Title: C8G (Complement C8 gamma chain), Canis lupus [F6XKC0]

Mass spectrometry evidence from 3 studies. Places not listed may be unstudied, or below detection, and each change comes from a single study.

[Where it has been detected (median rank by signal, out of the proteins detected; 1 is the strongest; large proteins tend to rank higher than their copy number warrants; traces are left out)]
- blood plasma  no. 130 of 220 (1 study)
- cerebrospinal fluid  no. 410 of 1000 (1 study)

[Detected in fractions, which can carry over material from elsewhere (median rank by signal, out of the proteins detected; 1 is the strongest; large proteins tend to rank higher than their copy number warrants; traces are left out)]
- blood serum, depleted of abundant proteins  no. 94 of 370 (1 study)
- cerebrospinal fluid, SEC fraction 4  no. 240 of 1100 (1 study)
- cerebrospinal fluid, extracellular vesicles  no. 380 of 1300 (1 study)

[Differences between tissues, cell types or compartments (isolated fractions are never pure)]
- pooled cerebrospinal fluid from dogs | SEC fraction 3 vs SEC fraction 4 | 2.2× lower (n=3)